PAP85 Vicilin-like seed storage protein At3g22640 in Arabidopsis thaliana

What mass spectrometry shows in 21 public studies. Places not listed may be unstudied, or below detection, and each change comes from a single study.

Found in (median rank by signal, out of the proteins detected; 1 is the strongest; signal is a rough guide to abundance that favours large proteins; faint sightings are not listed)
seed  no. 7 of 1400 (3 studies, 4 to 8)
dry seed  no. 10 of 2800 (1 study)
seedling  no. 700 of 4400 (10 studies, middle half 120 to 1900)
leaf  no. 1700 of 2700 (2 studies, 1100 to 2400)

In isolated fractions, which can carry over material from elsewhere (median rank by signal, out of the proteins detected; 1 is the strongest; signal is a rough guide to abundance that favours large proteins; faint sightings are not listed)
germinating seed, heat-stable proteome  no. 3 of 490 (1 study)
seed, monosomes  no. 18 of 6300 (1 study)
seed, heat-stable proteome  no. 4 of 250 (1 study)
seed, polysomes  no. 23 of 5300 (1 study)
seedling, heat-stable proteome  no. 63 of 650 (1 study)
hypocotyl, membranes  no. 230 of 910 (1 study)
hypocotyl, cytosol  no. 380 of 1700 (1 study)

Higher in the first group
low phosphate with jasmonic acid vs control medium, in chromatin-enriched fraction of 5-day-old etiolated Arabidopsis thaliana Col-0 seedling shoots: 16x (n=3)
Cvi-0 vs Col-0, imbibed seeds, monosomal fraction, in seeds of Arabidopsis thaliana accession Cvi-0 vs seeds of Arabidopsis thaliana accession Col-0: 4.1x (n=3)
Cvi-0 vs Col-0, imbibed seeds, polysomal fraction, in seeds of Arabidopsis thaliana accession Cvi-0 vs seeds of Arabidopsis thaliana accession Col-0: 3.6x (n=3)
150 mM NaCl for 2 days vs untreated, in Col-0, in seedlings of Arabidopsis thaliana Col-0: 7.2x (n=3)
rof1 rof2 double mutant vs wild type, both at 22 °C, in rof1 rof2 double mutant Arabidopsis thaliana seedlings vs wild-type Arabidopsis thaliana seedlings: 3.1x (n=3)
rof1 rof2 double mutant vs wild type, both after heat acclimation at 37 °C, in rof1 rof2 double mutant Arabidopsis thaliana seedlings vs wild-type Arabidopsis thaliana seedlings: 3.1x (n=3)

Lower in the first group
YFP-AFP2 overexpression vs dwa1 dwa2 double mutant, both in dwa1 dwa2 background, in dry seeds of Arabidopsis thaliana: 1.7x (n=3)
48 h vs 26 h after imbibition, in seeds of Arabidopsis thaliana Col-0: 2.5x (n=3)
72 h vs 48 h after imbibition, in seeds of Arabidopsis thaliana Col-0: 1.6x (n=3)
24 h white light vs 0 h (etiolated), in whole seedlings of Arabidopsis thaliana Col-0 grown 3 days in the dark: 2.4x (n=3)
72 h white light vs 0 h (etiolated), in whole seedlings of Arabidopsis thaliana Col-0 grown 3 days in the dark: 2.2x (n=3)
heterozygous uS10c deletion vs wild type, in 3-day-old Arabidopsis thaliana seedlings: 3.3x (n=3)
nitrogen starvation vs control with nitrogen, in atg7 knockout, in Arabidopsis thaliana plants: 2.5x (n=4)